# Oryza sativa HXK5 Hexokinase-5

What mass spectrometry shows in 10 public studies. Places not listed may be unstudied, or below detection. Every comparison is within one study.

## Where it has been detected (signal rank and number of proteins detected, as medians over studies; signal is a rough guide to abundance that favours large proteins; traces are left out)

anther  #23 of 1700 (1 study)
leaf (Oryza sativa with Magnaporthe oryzae)  #250 of 2300 (1 study)
leaf  #650 of 4500 (6 studies, 360 to 1400)
shoot (Oryza sativa with Rhizoctonia solani)  #800 of 4300 (1 study)
shoot  #840 of 4300 (1 study)
seed  #1500 of 6000 (1 study)
seedling  #2100 of 4200 (1 study)

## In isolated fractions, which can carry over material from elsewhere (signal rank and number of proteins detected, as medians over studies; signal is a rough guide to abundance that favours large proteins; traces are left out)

chloroplasts, membranes  #130 of 440 (1 study)
shoot, extracellular vesicles (Oryza sativa with Rhizoctonia solani)  #440 of 3300 (1 study)
shoot, extracellular vesicles  #700 of 3900 (1 study)

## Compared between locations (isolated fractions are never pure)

Oryza sativa | seed vs leaf | 3.1-fold lower (n=3)